## Daphnia magna APZ42_018805, Peptidyl-prolyl cis-trans isomerase

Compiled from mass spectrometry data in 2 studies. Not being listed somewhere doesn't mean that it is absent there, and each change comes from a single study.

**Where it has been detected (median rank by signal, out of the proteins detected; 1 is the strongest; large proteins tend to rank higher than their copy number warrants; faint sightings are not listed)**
* whole organism [rank 1100 of 2300 (1 study)]
* gut [rank 2000 of 5000 (1 study)]
* whole body [rank 1900 of 4400 (1 study)]